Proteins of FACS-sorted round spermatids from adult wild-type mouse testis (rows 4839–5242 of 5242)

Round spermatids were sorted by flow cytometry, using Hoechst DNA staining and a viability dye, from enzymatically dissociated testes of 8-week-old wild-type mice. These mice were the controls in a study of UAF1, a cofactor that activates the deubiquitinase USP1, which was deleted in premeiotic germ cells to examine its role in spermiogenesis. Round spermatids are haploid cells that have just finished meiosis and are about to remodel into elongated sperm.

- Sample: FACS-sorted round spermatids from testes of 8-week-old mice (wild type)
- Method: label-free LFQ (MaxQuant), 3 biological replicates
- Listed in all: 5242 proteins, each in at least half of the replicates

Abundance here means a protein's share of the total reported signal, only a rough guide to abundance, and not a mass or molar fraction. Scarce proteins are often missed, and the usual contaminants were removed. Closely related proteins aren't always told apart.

gene	protein name	abundance (ppm)	detected in
Depdc5	GATOR1 complex protein DEPDC5	10	2/3
Zzef1	Zinc finger ZZ-type and EF-hand domain-containing protein 1	10	3/3
Rps6ka4	Ribosomal protein S6 kinase alpha-4	10	3/3
Serpina1e	Alpha-1-antitrypsin 1-5	10	3/3
Washc2	WASH complex subunit 2	10	3/3
Kdm5a	Lysine-specific demethylase 5A	10	3/3
Paip2	Polyadenylate-binding protein-interacting protein 2	10	2/3
Cenpc	Centromere protein C	10	2/3
Fanci	Fanconi anemia group I protein homolog	10	3/3
Vps41	Vacuolar protein sorting-associated protein 41 homolog	10	3/3
Mettl22	Methyltransferase-like protein 22	10	3/3
Ncoa2	Nuclear receptor coactivator 2	10	3/3
Orc2	Origin recognition complex subunit 2	10	3/3
Ccdc169	Coiled-coil domain-containing protein 169	10	3/3
Snx14	Sorting nexin-14	10	3/3
Srek1	Splicing regulatory glutamine/lysine-rich protein 1	10	2/3
Bcl2l1	Bcl-2-like protein 1	10	2/3
Cfap276	Cilia- and flagella-associated protein 276	10	3/3
Afg3l1	Mitochondrial inner membrane m-AAA protease component AFG3L1	10	2/3
Lin28a	Protein lin-28 homolog A	10	3/3
Ces1d	Carboxylesterase 1D	10	2/3
Bag2	BAG family molecular chaperone regulator 2	10	2/3
Zc3h13	Zinc finger CCCH domain-containing protein 13	10	3/3
Shq1	Protein SHQ1 homolog	10	3/3
Yap1	Transcriptional coactivator YAP1	9.9	3/3
Vps72	Vacuolar protein sorting-associated protein 72 homolog	9.9	2/3
Atg13	Autophagy-related protein 13	9.9	3/3
Luzp1	Leucine zipper protein 1	9.8	3/3
Rfk	Riboflavin kinase	9.8	3/3
Qsox1	Sulfhydryl oxidase 1	9.8	3/3
Plod3	Multifunctional procollagen lysine hydroxylase and glycosyltransferase LH3	9.8	3/3
Tex11	Testis-expressed protein 11	9.8	3/3
Brsk1	Serine/threonine-protein kinase BRSK1	9.8	2/3
Rfx1	MHC class II regulatory factor RFX1	9.8	2/3
Commd3	COMM domain-containing protein 3	9.8	3/3
Nop53	Ribosome biogenesis protein NOP53	9.8	3/3
Wdr44	WD repeat-containing protein 44	9.8	3/3
Rusc2	AP-4 complex accessory subunit RUSC2	9.8	3/3
Pias1	E3 SUMO-protein ligase PIAS1	9.8	3/3
Elp6	Elongator complex protein 6	9.7	3/3
Man2a2	Alpha-mannosidase 2x	9.7	3/3
Med26	Mediator of RNA polymerase II transcription subunit 26	9.7	3/3
Cep104	Centrosomal protein of 104 kDa	9.7	3/3
Dph1	2-(3-amino-3-carboxypropyl)histidine synthase subunit 1	9.7	3/3
Pdxp	Chronophin	9.6	3/3
Cypt1	Cysteine-rich perinuclear theca protein 1	9.6	3/3
Ccdc138	Coiled-coil domain-containing protein 138	9.6	3/3
Scara5	Scavenger receptor class A member 5	9.6	2/3
Mrps10	Small ribosomal subunit protein uS10m	9.6	3/3
Prr30	Proline-rich protein 30	9.5	2/3
Pygl	Glycogen phosphorylase, liver form	9.5	3/3
Pi4k2a	Phosphatidylinositol 4-kinase type 2-alpha	9.5	3/3
Eef1akmt1	EEF1A lysine methyltransferase 1	9.4	2/3
Ankrd39	Ankyrin repeat domain-containing protein 39	9.4	3/3
Gorasp1	Golgi reassembly-stacking protein 1	9.4	3/3
Chmp1a	Charged multivesicular body protein 1a	9.4	2/3
Pan3	PAN2-PAN3 deadenylation complex subunit Pan3	9.4	3/3
Frmd8	FERM domain-containing protein 8	9.4	2/3
Wdr73	Integrator complex assembly factor WDR73	9.4	3/3
Prmt9	Protein arginine N-methyltransferase 9	9.4	3/3
Rptor	Regulatory-associated protein of mTOR	9.3	3/3
Eif2d	Eukaryotic translation initiation factor 2D	9.3	3/3
Coa7	Cytochrome c oxidase assembly factor 7	9.3	2/3
Maf1	Repressor of RNA polymerase III transcription MAF1 homolog	9.3	2/3
Syne3	Nesprin-3	9.3	2/3
Tmem53	Transmembrane protein 53	9.3	3/3
Edrf1	Erythroid differentiation-related factor 1	9.3	3/3
Prorsd1	Prolyl-tRNA synthetase associated domain-containing protein 1	9.3	2/3
Slc26a8	Testis anion transporter 1	9.3	2/3
Ccdc62	Coiled-coil domain-containing protein 62	9.3	3/3
Pex5	Peroxisomal targeting signal 1 receptor	9.2	3/3
Gemin6	Gem-associated protein 6	9.2	3/3
Nckap1	Nck-associated protein 1	9.2	3/3
Agpat5	1-acyl-sn-glycerol-3-phosphate acyltransferase epsilon	9.2	2/3
Lgals3	Galectin-3	9.2	3/3
Tti1	TELO2-interacting protein 1 homolog	9.2	2/3
Samd15	Sterile alpha motif domain-containing protein 15	9.1	3/3
Wee1	Wee1-like protein kinase	9.1	3/3
Btrc	F-box/WD repeat-containing protein 1A	9.1	3/3
Mrps30	Large ribosomal subunit protein mL65	9.1	3/3
Dzip1	Cilium assembly protein DZIP1	9.1	3/3
Hydin	Hydrocephalus-inducing protein	9.1	3/3
Ndrg2	Protein NDRG2	9.1	3/3
Ehmt1	Histone-lysine N-methyltransferase EHMT1	9.1	3/3
Camk2g	Calcium/calmodulin-dependent protein kinase type II subunit gamma	9.1	3/3
FAM120A	Constitutive coactivator of PPAR-gamma-like protein 1	9	3/3
Spg11	Spatacsin	9	3/3
Epg5	Ectopic P granules protein 5 homolog	9	3/3
Tmco5b	Transmembrane and coiled-coil domain-containing protein 5B	9	2/3
Lpin1	Phosphatidate phosphatase LPIN1	9	3/3
Catip	Ciliogenesis-associated TTC17-interacting protein	9	3/3
Rcl1	RNA 3'-terminal phosphate cyclase-like protein	9	2/3
Szrd1	SUZ RNA-binding domain-containing	8.9	3/3
Trappc10	Trafficking protein particle complex subunit 10	8.9	3/3
Triap1	TP53-regulated inhibitor of apoptosis 1	8.9	3/3
Urm1	Ubiquitin-related modifier 1	8.9	3/3
Saraf	Store-operated calcium entry-associated regulatory factor	8.9	2/3
Spmip8	Sperm microtubule inner protein 8	8.9	3/3
Agbl5	Cytosolic carboxypeptidase-like protein 5	8.9	3/3
Gbp2	Guanylate-binding protein 2	8.9	3/3
Map2	Microtubule-associated protein 2	8.9	3/3
Hs2st1	Heparan sulfate 2-O-sulfotransferase 1	8.8	3/3
Zfyve1	Zinc finger FYVE domain-containing protein 1	8.8	3/3
Haspin	Serine/threonine-protein kinase haspin	8.8	3/3
Atg4c	Cysteine protease ATG4C	8.8	2/3
Anks1a	Ankyrin repeat and SAM domain-containing protein 1A	8.8	3/3
Cox20	Cytochrome c oxidase assembly protein COX20, mitochondrial	8.8	2/3
Terf2ip	Telomeric repeat-binding factor 2-interacting protein 1	8.8	3/3
Usp45	Ubiquitin carboxyl-terminal hydrolase 45	8.7	3/3
Med6	Mediator of RNA polymerase II transcription subunit 6	8.7	3/3
Ppp1r12c	Protein phosphatase 1 regulatory subunit 12C	8.7	3/3
Rassf2	Ras association domain-containing protein 2	8.7	3/3
Myh7/Myh6	Myosin-7	8.6	3/3
Med10	Mediator of RNA polymerase II transcription subunit 10	8.6	3/3
Slc8a2	Sodium/calcium exchanger 2	8.6	3/3
Fhl3	Four and a half LIM domains protein 3	8.6	2/3
Ccdc127	Coiled-coil domain-containing protein 127	8.6	2/3
Cbll1	E3 ubiquitin-protein ligase Hakai	8.6	3/3
Zcchc2	Zinc finger CCHC domain-containing protein 2	8.6	3/3
Septin6	Septin-6	8.6	2/3
Stxbp5	Syntaxin-binding protein 5	8.6	3/3
F8a1	40-kDa huntingtin-associated protein	8.5	3/3
Jade3	Protein Jade-3	8.5	2/3
Plk1	Serine/threonine-protein kinase PLK1	8.5	2/3
Dnm1	Dynamin-1	8.5	3/3
Hexb	Beta-hexosaminidase subunit beta	8.5	3/3
Atp11a	Phospholipid-transporting ATPase IH	8.5	3/3
Shtn1	Shootin-1	8.5	3/3
Fra10ac1	Protein FRA10AC1 homolog	8.5	2/3
Pnldc1	Poly(A)-specific ribonuclease PNLDC1	8.5	3/3
Cryzl2	Quinone oxidoreductase-like protein 2	8.5	3/3
Slc12a9	Solute carrier family 12 member 9	8.4	2/3
Dusp21/Dusp18	Dual specificity phosphatase 21	8.4	3/3
Efhb	EF-hand domain-containing family member B	8.4	3/3
Hdac3	Histone deacetylase 3	8.4	3/3
Q8R3Y5	Uncharacterized protein C19orf47 homolog	8.4	3/3
Cpeb2	Cytoplasmic polyadenylation element-binding protein 2	8.4	2/3
Dnajb12	DnaJ homolog subfamily B member 12	8.4	3/3
Thada	tRNA (32-2'-O)-methyltransferase regulator THADA	8.3	3/3
Slc4a7	Sodium bicarbonate cotransporter 3	8.3	2/3
Pum3	Pumilio homolog 3	8.3	2/3
Zcchc17	Zinc finger CCHC domain-containing protein 17	8.3	3/3
Eif1ad	Probable RNA-binding protein EIF1AD	8.3	3/3
Nkapl	NKAP-like protein	8.3	2/3
Rrp1	Ribosomal RNA processing protein 1 homolog A	8.2	3/3
Tbl1x	F-box-like/WD repeat-containing protein TBL1X	8.2	2/3
Pex39	Peroxisomal biogenesis factor 39	8.2	3/3
Rnf141	RING finger protein 141	8.1	3/3
Copz2	Coatomer subunit zeta-2	8.1	2/3
Alg3	Dol-P-Man:Man(5)GlcNAc(2)-PP-Dol alpha-1,3-mannosyltransferase	8.1	2/3
Mboat7	Membrane-bound acylglycerophosphatidylinositol O-acyltransferase MBOAT7	8.1	2/3
Ntan1	Protein N-terminal asparagine amidohydrolase	8.1	3/3
Rad17	Cell cycle checkpoint protein RAD17	8.1	3/3
Diaph2	Protein diaphanous homolog 2	8.1	3/3
Mrpl15	Large ribosomal subunit protein uL15m	8	2/3
Plekho2	Pleckstrin homology domain-containing family O member 2	8	2/3
Ndor1	NADPH-dependent diflavin oxidoreductase 1	8	3/3
Sec22a	Vesicle-trafficking protein SEC22a	8	2/3
Mvp	Major vault protein	8	3/3
Stk24	Serine/threonine-protein kinase 24	8	2/3
Madd	MAP kinase-activating death domain protein	8	3/3
Ccdc174	Coiled-coil domain-containing protein 174	7.9	3/3
Prpf18	Pre-mRNA-splicing factor 18	7.9	3/3
Tia1	Cytotoxic granule associated RNA binding protein TIA1	7.9	2/3
Smpd2	Sphingomyelin phosphodiesterase 2	7.9	3/3
Maco1	Macoilin	7.9	3/3
Nop14	Nucleolar protein 14	7.9	2/3
Capn1	Calpain-1 catalytic subunit	7.9	2/3
Chct1	CHD1 helical C-terminal domain containing protein 1	7.9	2/3
Wrnip1	ATPase WRNIP1	7.8	3/3
Ccdc93	Coiled-coil domain-containing protein 93	7.8	2/3
S100a11	Protein S100-A11	7.8	2/3
Paat	ATPase PAAT	7.8	3/3
Znf451	E3 SUMO-protein ligase ZNF451	7.7	3/3
Mmtag2	Multiple myeloma tumor-associated protein 2 homolog	7.7	2/3
Azi2	5-azacytidine-induced protein 2	7.7	2/3
Fbxo33	F-box only protein 33	7.7	3/3
Nop10	H/ACA ribonucleoprotein complex subunit 3	7.7	3/3
Hgsnat	Heparan-alpha-glucosaminide N-acetyltransferase	7.7	3/3
Tars3	Threonine--tRNA ligase 2, cytoplasmic	7.6	3/3
Hycc1	Hyccin	7.6	3/3
Larp4	La-related protein 4	7.6	2/3
Stag2	Cohesin subunit SA-2	7.6	3/3
Cpvl	Probable serine carboxypeptidase CPVL	7.5	3/3
Reep2	Receptor expression-enhancing protein 2	7.5	3/3
Lrriq1	Leucine-rich repeat- and IQ domain-containing protein 1	7.5	3/3
Rpusd2	Pseudouridylate synthase RPUSD2	7.5	2/3
Mrps28	Small ribosomal subunit protein bS1m	7.5	2/3
Mrpl54	Large ribosomal subunit protein mL54	7.4	2/3
Casp7	Caspase-7	7.4	3/3
Ddx31	ATP-dependent DNA helicase DDX31	7.4	2/3
Plekha8	Pleckstrin homology domain-containing family A member 8	7.4	2/3
Bloc1s4	Biogenesis of lysosome-related organelles complex 1 subunit 4	7.4	2/3
Orc3	Origin recognition complex subunit 3	7.4	2/3
Q3TTL0	Uncharacterized protein C3orf38 homolog	7.4	2/3
Agpat2	1-acyl-sn-glycerol-3-phosphate acyltransferase beta	7.3	2/3
Adam25	Disintegrin and metalloproteinase domain-containing protein 25	7.3	3/3
Btbd10	BTB/POZ domain-containing protein 10	7.3	2/3
Pygm	Glycogen phosphorylase, muscle form	7.3	2/3
Cdh2	Cadherin-2	7.3	2/3
Iqch	IQ domain-containing protein H	7.3	3/3
Acox3	Peroxisomal acyl-coenzyme A oxidase 3	7.3	2/3
Dnttip2	Deoxynucleotidyltransferase terminal-interacting protein 2	7.3	2/3
Mgst3	Glutathione S-transferase 3, mitochondrial	7.2	2/3
Nek7	Serine/threonine-protein kinase Nek7	7.2	2/3
Sphkap	A-kinase anchor protein SPHKAP	7.2	3/3
Cimap1a	Ciliary microtubule associated protein 1A	7.2	3/3
Nle1	Notchless protein homolog 1	7.2	2/3
Rcor3	REST corepressor 3	7.2	2/3
Scpep1	Retinoid-inducible serine carboxypeptidase	7.2	2/3
Mrps31	Small ribosomal subunit protein mS31	7.1	3/3
Parp2	Poly [ADP-ribose] polymerase 2	7.1	3/3
Dpf2	Zinc finger protein ubi-d4	7.1	3/3
Slc30a1	Proton-coupled zinc antiporter SLC30A1	7.1	2/3
Arrdc5	Arrestin domain-containing protein 5	7.1	2/3
Arfip2	Arfaptin-2	7	2/3
Cenpp	Centromere protein P	7	2/3
Fpgs	Folylpolyglutamate synthase, mitochondrial	7	3/3
Lias	Lipoyl synthase, mitochondrial	7	2/3
Cdk9	Cyclin-dependent kinase 9	7	3/3
Slc25a35	Solute carrier family 25 member 35	6.9	3/3
Rab43	Ras-related protein Rab-43	6.9	2/3
Utp4	U3 small nucleolar RNA-associated protein 4 homolog	6.9	2/3
Dhps	Deoxyhypusine synthase	6.9	3/3
Polr3b	DNA-directed RNA polymerase III subunit RPC2	6.9	2/3
Sel1l2	Protein sel-1 homolog 2	6.9	3/3
Snx4	Sorting nexin-4	6.9	2/3
Ddx59	Probable ATP-dependent RNA helicase DDX59	6.8	3/3
Ccdc92	Coiled-coil domain-containing protein 92	6.8	3/3
Smpdl3b	Acid sphingomyelinase-like phosphodiesterase 3b	6.8	3/3
Poc1a	POC1 centriolar protein homolog A	6.8	3/3
Pitpnm2	Membrane-associated phosphatidylinositol transfer protein 2	6.8	3/3
Kif20b	Kinesin-like protein KIF20B	6.8	3/3
Clybl	Citramalyl-CoA lyase, mitochondrial	6.8	2/3
Ccdc184	Coiled-coil domain-containing protein 184	6.8	3/3
Ogfod3	2-oxoglutarate and iron-dependent oxygenase domain-containing protein 3	6.8	3/3
Dnajc25	DnaJ homolog subfamily C member 25	6.8	2/3
Vcam1	Vascular cell adhesion protein 1	6.8	3/3
Zfyve19	Abscission/NoCut checkpoint regulator	6.8	2/3
Anapc7	Anaphase-promoting complex subunit 7	6.7	3/3
Plcg1	1-phosphatidylinositol 4,5-bisphosphate phosphodiesterase gamma-1	6.7	2/3
Abhd14b	Putative protein-lysine deacylase ABHD14B	6.7	2/3
Mink1/Map4k4/Tnik	Misshapen-like kinase 1	6.7	3/3
Med16	Mediator of RNA polymerase II transcription subunit 16	6.7	3/3
Atp11b	Phospholipid-transporting ATPase IF	6.7	2/3
Dpp7	Dipeptidyl peptidase 2	6.6	3/3
Aff4	AF4/FMR2 family member 4	6.6	3/3
Epcam	Epithelial cell adhesion molecule	6.6	2/3
Bccip	BRCA2 and CDKN1A-interacting protein	6.6	2/3
Serpina3k	Serine protease inhibitor A3K	6.6	2/3
Apoh	Beta-2-glycoprotein 1	6.6	2/3
Dis3l	DIS3-like exonuclease 1	6.5	3/3
Slc4a2/Slc4a3	Anion exchange protein 2	6.5	3/3
N4bp2l2	NEDD4-binding protein 2-like 2	6.5	2/3
Aurka	Aurora kinase A	6.4	3/3
Dhx34	Probable ATP-dependent RNA helicase DHX34	6.4	2/3
Tmem161b	Transmembrane protein 161B	6.4	3/3
Entpd5	Ectonucleoside triphosphate diphosphohydrolase 5	6.4	2/3
Lrrc1	Leucine-rich repeat-containing protein 1	6.4	2/3
Zfand3	AN1-type zinc finger protein 3	6.4	3/3
Vps13b	Intermembrane lipid transfer protein VPS13B	6.3	3/3
Tmem87b	Transmembrane protein 87B	6.3	2/3
Eml2	Echinoderm microtubule-associated protein-like 2	6.3	3/3
Polr2m	DNA-directed RNA polymerase II subunit GRINL1A	6.3	3/3
Chtf18	Chromosome transmission fidelity protein 18 homolog	6.3	3/3
Map2k7	Dual specificity mitogen-activated protein kinase kinase 7	6.3	2/3
Gan	Gigaxonin	6.2	2/3
Mrpl20	Large ribosomal subunit protein bL20m	6.2	2/3
Acot2/Acot1	Acyl-coenzyme A thioesterase 2, mitochondrial	6.2	3/3
Fignl1	Fidgetin-like protein 1	6.2	2/3
Bclaf3	BCLAF1 and THRAP3 family member 3	6.2	2/3
Meiob	Meiosis-specific with OB domain-containing protein	6.2	2/3
Ctcf	Transcriptional repressor CTCF	6.2	3/3
Bysl	Bystin	6.1	2/3
Tmem209	Transmembrane protein 209	6	2/3
Nol6	Nucleolar protein 6	6	2/3
Kdm5b	Lysine-specific demethylase 5B	6	2/3
Ngdn	Neuroguidin	6	2/3
Pfkfb4	6-phosphofructo-2-kinase/fructose-2,6-bisphosphatase 4	6	3/3
Dhodh	Dihydroorotate dehydrogenase (quinone), mitochondrial	6	2/3
Papss1	Bifunctional 3'-phosphoadenosine 5'-phosphosulfate synthase 1	6	3/3
Tmcc1	Transmembrane and coiled-coil domains protein 1	5.9	2/3
Inpp5d	Phosphatidylinositol 3,4,5-trisphosphate 5-phosphatase 1	5.9	3/3
Ap5b1	AP-5 complex subunit beta-1	5.8	3/3
Plpp6	Polyisoprenoid diphosphate/phosphate phosphohydrolase PLPP6	5.8	2/3
Kdm2a	Lysine-specific demethylase 2A	5.8	2/3
Nr3c1	Glucocorticoid receptor	5.8	3/3
Sdhaf2	Succinate dehydrogenase assembly factor 2, mitochondrial	5.8	2/3
Rad51c	DNA repair protein RAD51 homolog 3	5.8	2/3
Atp6v0a2	V-type proton ATPase 116 kDa subunit a 2	5.8	2/3
Mrpl33	Large ribosomal subunit protein bL33m	5.8	3/3
Lrrc43	Leucine-rich repeat-containing protein 43	5.8	2/3
Wdr91	WD repeat-containing protein 91	5.7	3/3
Caap1	Caspase activity and apoptosis inhibitor 1	5.7	2/3
Letmd1	LETM1 domain-containing protein 1	5.7	3/3
Rere	Arginine-glutamic acid dipeptide repeats protein	5.7	2/3
Prkci	Protein kinase C iota type	5.7	2/3
Smad4	Mothers against decapentaplegic homolog 4	5.7	2/3
Dusp12	Dual specificity protein phosphatase 12	5.7	3/3
Sod3	Extracellular superoxide dismutase [Cu-Zn]	5.7	2/3
Gga3	ADP-ribosylation factor-binding protein GGA3	5.6	2/3
Med24	Mediator of RNA polymerase II transcription subunit 24	5.6	2/3
Lims1	LIM and senescent cell antigen-like-containing domain protein 1	5.6	2/3
Zgpat	Zinc finger CCCH-type with G patch domain-containing protein	5.6	2/3
Wdr46	WD repeat-containing protein 46	5.6	2/3
Creb1	Cyclic AMP-responsive element-binding protein 1	5.6	2/3
Tmem201	Transmembrane protein 201	5.6	3/3
Ube2t	Ubiquitin-conjugating enzyme E2 T	5.6	2/3
Fkbp15	FK506-binding protein 15	5.5	2/3
Mex3c	RNA-binding E3 ubiquitin-protein ligase MEX3C	5.5	2/3
Phax	Phosphorylated adapter RNA export protein	5.5	2/3
Aldh18a1	Delta-1-pyrroline-5-carboxylate synthase	5.5	2/3
Tssk2	Testis-specific serine/threonine-protein kinase 2	5.5	2/3
Esyt1	Extended synaptotagmin-1	5.5	2/3
Slc12a2	Solute carrier family 12 member 2	5.5	3/3
Vwa3a	von Willebrand factor A domain-containing protein 3A	5.4	2/3
Tssk6	Testis-specific serine/threonine-protein kinase 6	5.4	2/3
Gle1	mRNA export factor GLE1	5.4	2/3
Fkbp14	Peptidyl-prolyl cis-trans isomerase FKBP14	5.4	3/3
D3Ertd751e	UPF0462 protein C4orf33 homolog	5.4	2/3
Adck5	Uncharacterized aarF domain-containing protein kinase 5	5.3	3/3
Apaf1	Apoptotic protease-activating factor 1	5.3	3/3
Rrp1b	Ribosomal RNA processing protein 1 homolog B	5.3	2/3
Spata22	Spermatogenesis-associated protein 22	5.3	2/3
Bcar1	Breast cancer anti-estrogen resistance protein 1	5.2	3/3
Slc25a42	Mitochondrial coenzyme A transporter SLC25A42	5.2	3/3
Cntrl	Centriolin	5.2	2/3
Slc25a24	Mitochondrial adenyl nucleotide antiporter SLC25A24	5.2	3/3
Tspyl5	Testis-specific Y-encoded-like protein 5	5.1	3/3
Tmod1	Tropomodulin-1	5.1	2/3
Pts	6-pyruvoyl tetrahydrobiopterin synthase	5.1	2/3
Xrra1	X-ray radiation resistance-associated protein 1	5	3/3
Noc4l	Nucleolar complex protein 4 homolog	5	3/3
Irf6	Interferon regulatory factor 6	4.9	3/3
Nol11	Nucleolar protein 11	4.9	2/3
Anapc11	Anaphase-promoting complex subunit 11	4.9	2/3
Btbd1	BTB/POZ domain-containing protein 1	4.9	2/3
Pnma5	Paraneoplastic antigen-like protein 5	4.9	2/3
Timeless	Protein timeless homolog	4.8	2/3
Drosha	Ribonuclease 3	4.8	2/3
Asb6	Ankyrin repeat and SOCS box protein 6	4.7	3/3
Osbpl2	Oxysterol-binding protein-related protein 2	4.7	2/3
Fam221b	Protein FAM221B	4.7	2/3
Vps35l	VPS35 endosomal protein-sorting factor-like	4.7	2/3
Poc5	Centrosomal protein POC5	4.7	3/3
Plod1	Procollagen-lysine,2-oxoglutarate 5-dioxygenase 1	4.6	2/3
Utp6	U3 small nucleolar RNA-associated protein 6 homolog	4.6	2/3
Gng10	Guanine nucleotide-binding protein G(I)/G(S)/G(O) subunit gamma-10	4.6	2/3
Fyn	Tyrosine-protein kinase Fyn	4.5	2/3
Pdlim1	PDZ and LIM domain protein 1	4.5	2/3
Ccdc73	Coiled-coil domain-containing protein 73	4.5	3/3
Rbm19	Probable RNA-binding protein 19	4.4	2/3
Mrpl55	Large ribosomal subunit protein mL55	4.4	2/3
Mcm3ap	Germinal-center associated nuclear protein	4.3	2/3
Stab1	Stabilin-1	4.3	2/3
Map3k7	Mitogen-activated protein kinase kinase kinase 7	4.3	2/3
Q3U6N9	UPF0488 protein C8orf33 homolog	4.3	2/3
Gm136	Uncharacterized protein C6orf163 homolog	4.3	2/3
Zdhhc17	Palmitoyltransferase ZDHHC17	4.3	2/3
Mfsd14a	Hippocampus abundant transcript 1 protein	4.3	2/3
Ptrhd1	Putative peptidyl-tRNA hydrolase PTRHD1	4.3	2/3
Mapre2	Microtubule-associated protein RP/EB family member 2	4.2	3/3
Ndufaf5	Arginine-hydroxylase NDUFAF5, mitochondrial	4.2	2/3
Mbtd1	MBT domain-containing protein 1	4.2	2/3
Ca5b	Carbonic anhydrase 5B, mitochondrial	4.1	2/3
Trip10	Cdc42-interacting protein 4	4.1	2/3
Nol7	U3 small nucleolar RNA-associated protein NOL7	4.1	3/3
D7Ertd443e	(E2-independent) E3 ubiquitin-conjugating enzyme FATS	4.1	2/3
Ccdc18	Coiled-coil domain-containing protein 18	4	2/3
Setd1b	Histone-lysine N-methyltransferase SETD1B	3.9	2/3
Ncapd3	Condensin-2 complex subunit D3	3.9	3/3
Brd1	Bromodomain-containing protein 1	3.9	2/3
Smcr8	Guanine nucleotide exchange protein SMCR8	3.9	2/3
Nmnat1	Nicotinamide/nicotinic acid mononucleotide adenylyltransferase 1	3.9	2/3
Kin	DNA/RNA-binding protein KIN17	3.8	2/3
Vwa5b1	von Willebrand factor A domain-containing protein 5B1	3.7	2/3
Ttll13	Tubulin polyglutamylase TTLL13	3.7	2/3
Xrn1	5'-3' exoribonuclease 1	3.6	2/3
Gtpbp2	GTP-binding protein 2	3.5	2/3
Med23	Mediator of RNA polymerase II transcription subunit 23	3.5	2/3
Ppp1r37	Protein phosphatase 1 regulatory subunit 37	3.5	2/3
Rsph10b	Radial spoke head 10 homolog B	3.5	2/3
Engase	Cytosolic endo-beta-N-acetylglucosaminidase	3.5	2/3
Man1a2	Mannosyl-oligosaccharide 1,2-alpha-mannosidase IB	3.4	2/3
Myo1d	Unconventional myosin-Id	3.4	2/3
Sec11c	Signal peptidase complex catalytic subunit SEC11C	3.4	2/3
Tsc2	Tuberin	3.4	2/3
Haus2	HAUS augmin-like complex subunit 2	3.3	2/3
ODAD3	Outer dynein arm-docking complex subunit 3	3.3	2/3
Heatr6	HEAT repeat-containing protein 6	3.3	2/3
Cbr3	Carbonyl reductase [NADPH] 3	3.3	3/3
Kash5	Protein KASH5	3.2	2/3
Ahi1	Jouberin	3.2	2/3
Cep295nl	CEP295 N-terminal-like protein	3.1	2/3
Q8BHB7	Uncharacterized protein C16orf46 homolog	3.1	2/3
Zcrb1	Zinc finger CCHC-type and RNA-binding motif-containing protein 1	3	2/3
Catsper4	Cation channel sperm-associated protein 4	3	2/3
Shcbp1	SHC SH2 domain-binding protein 1	2.7	2/3
Rictor	Rapamycin-insensitive companion of mTOR	2.7	2/3
Ttr	Transthyretin	2.5	2/3
Txnrd2	Thioredoxin reductase 2, mitochondrial	2.5	2/3
Ripk1	Receptor-interacting serine/threonine-protein kinase 1	2.5	2/3
Nde1/Ndel1	Nuclear distribution protein nudE homolog 1	2.3	2/3
Isg15	Ubiquitin-like protein ISG15	2.2	2/3